# Chlorocebus sabaeus Actin related protein 1A (ACTR1A)

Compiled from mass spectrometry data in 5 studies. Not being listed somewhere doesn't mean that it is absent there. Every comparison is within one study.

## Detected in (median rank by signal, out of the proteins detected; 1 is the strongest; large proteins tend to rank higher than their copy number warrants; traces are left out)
  COS-7 cells — rank 600 of 7900 (1 study)
  Vero E6 cells (Chlorocebus sabaeus with Severe acute respiratory syndrome coronavirus 2) — rank 1100 of 4300 (4 studies, 480 to 2700)
  Vero E6 cells — rank 1800 of 6100 (1 study)